# Polar acidic metabolites in human oncocytic (Hürthle cell) thyroid tumors (HILIC, negative mode)

Oncocytic (Hürthle cell) thyroid tumors typically carry mitochondrial DNA mutations that impair complex I, the entry point of NADH into the respiratory chain, which reshapes the citric acid cycle and redox balance. Frozen tumor specimens were homogenized and extracted for negative-mode hydrophilic interaction LC-MS covering sugars, organic acids and nucleotides.

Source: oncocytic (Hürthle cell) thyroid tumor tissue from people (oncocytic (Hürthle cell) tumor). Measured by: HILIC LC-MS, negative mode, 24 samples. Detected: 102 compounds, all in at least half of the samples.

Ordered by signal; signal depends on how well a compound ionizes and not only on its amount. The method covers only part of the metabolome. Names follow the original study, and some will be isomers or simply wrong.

| rank | metabolite | seen in |
| --- | --- | --- |
| 1 | Succinic acid | 24/24 |
| 2 | 2-Hydroxyglutaric acid | 24/24 |
| 3 | Guanine | 24/24 |
| 4 | Inositol | 24/24 |
| 5 | Hexose | 21/24 |
| 6 | Uridine | 24/24 |
| 7 | Inosine | 24/24 |
| 8 | Taurine | 24/24 |
| 9 | 3-Phosphoglyceric acid | 23/24 |
| 10 | Hypoxanthine | 24/24 |
| 11 | Propionic acid | 24/24 |
| 12 | Sucrose or Lactose or Trehalose | 24/24 |
| 13 | Malic acid | 24/24 |
| 14 | Pantothenic acid | 24/24 |
| 15 | Hippuric acid | 22/24 |
| 16 | Fumaric acid or Maleic acid | 24/24 |
| 17 | Uracil | 24/24 |
| 18 | Glutamic acid | 24/24 |
| 19 | Levulinic acid | 22/24 |
| 20 | 2-Phosphoglyceric acid | 23/24 |
| 21 | Erythronic acid or Threonic acid | 24/24 |
| 22 | Succinyladenosine | 23/24 |
| 23 | Lactic acid | 24/24 |
| 24 | 3-Methylxanthine | 14/24 |
| 25 | Sorbitol | 24/24 |
| 26 | gamma-Linolenic acid | 24/24 |
| 27 | Aspartic acid | 24/24 |
| 28 | Suberic acid | 24/24 |
| 29 | Guanosine | 24/24 |
| 30 | Glutathione disulfide | 20/24 |
| 31 | Citric acid or Isocitric acid | 24/24 |
| 32 | Uric acid | 24/24 |
| 33 | Xanthine | 24/24 |
| 34 | Adenine | 23/24 |
| 35 | Xylose | 24/24 |
| 36 | N-Acetylserine | 24/24 |
| 37 | Adonitol or Arabitol | 24/24 |
| 38 | Glyceric acid | 24/24 |
| 39 | UMP | 13/24 |
| 40 | ADP | 12/24 |
| 41 | Aconitic acid | 24/24 |
| 42 | Glutathione | 23/24 |
| 43 | CMP | 18/24 |
| 44 | Anhydroglucose | 24/24 |
| 45 | Mesaconic acid | 24/24 |
| 46 | FMN | 19/24 |
| 47 | 3-Hydroxydecanoic acid | 24/24 |
| 48 | N-Acetylalanine | 24/24 |
| 49 | Riboflavin | 23/24 |
| 50 | 3-Methyl-2-oxovaleric acid or 4-Methyl-2-oxovaleric acid | 24/24 |
| 51 | Hydroxybutyric acid or Hydroxyisobutyric acid | 24/24 |
| 52 | 2-Aminoadipic acid | 23/24 |
| 53 | 6-Phosphogluconic acid | 24/24 |
| 54 | Imidazole lactic acid | 23/24 |
| 55 | Thymine | 24/24 |
| 56 | Homovanillic acid | 24/24 |
| 57 | Hexose phosphate | 24/24 |
| 58 | Phenylacetylglutamine | 24/24 |
| 59 | N-Acetylglutamic acid | 24/24 |
| 60 | Glycerol 3-phosphate | 23/24 |
| 61 | 2-Hydroxy-3-methylbutyric acid or Hydroxyisovaleric acid | 24/24 |
| 62 | Bilirubin | 16/24 |
| 63 | Indoxyl sulfate | 24/24 |
| 64 | CMPF | 23/24 |
| 65 | AMP | 22/24 |
| 66 | Quinic acid | 24/24 |
| 67 | Oxalic acid | 24/24 |
| 68 | Glycocholic acid | 22/24 |
| 69 | 2-Hydroxyoctanoic acid | 24/24 |
| 70 | N-Acetylcarnosine | 24/24 |
| 71 | 3-(3-Hydroxyphenyl)propionic acid | 24/24 |
| 72 | Glycodeoxycholic acid or Glycochenodeoxycholic acid | 22/24 |
| 73 | Malonic acid | 24/24 |
| 74 | 2-Oxoisovaleric acid | 24/24 |
| 75 | 2-Aminobutyric acid | 24/24 |
| 76 | 2-Hydroxy-3-methylvaleric acid or Hydroxyisocaproic acid | 24/24 |
| 77 | ATP | 18/24 |
| 78 | Cystine | 22/24 |
| 79 | IMP | 19/24 |
| 80 | 3-Methyladipic acid or Pimelic acid | 24/24 |
| 81 | Sebacic acid | 24/24 |
| 82 | 1-Methyluric acid | 23/24 |
| 83 | Phosphoenolpyruvic acid | 21/24 |
| 84 | 3-Methylhistidine | 24/24 |
| 85 | 4-Pyridoxic acid | 24/24 |
| 86 | Adipic acid or Methylglutaric acid | 24/24 |
| 87 | 4-Hydroxybenzaldehyde | 24/24 |
| 88 | Hexose bisphosphate | 18/24 |
| 89 | Glucuronic acid | 24/24 |
| 90 | Pentose phosphate | 24/24 |
| 91 | Indolelactic acid | 23/24 |
| 92 | Caprylic acid | 23/24 |
| 93 | Cys-Gly disulfide | 17/24 |
| 94 | NAD+ | 13/24 |
| 95 | Salicylic acid | 23/24 |
| 96 | Adenylosuccinic acid | 14/24 |
| 97 | Phenylacetic acid | 23/24 |
| 98 | Methylcysteine | 22/24 |
| 99 | Phenyllactic acid | 15/24 |
| 100 | Orotic acid | 20/24 |
| 101 | Norepinephrine | 12/24 |
| 102 | Salicyluric acid | 16/24 |

Succinate and 2-hydroxyglutarate rank at the very top, whereas citrate/isocitrate sits much lower. Both oxidized and reduced glutathione are detected. The 2-hydroxyglutarate enantiomers are not distinguished.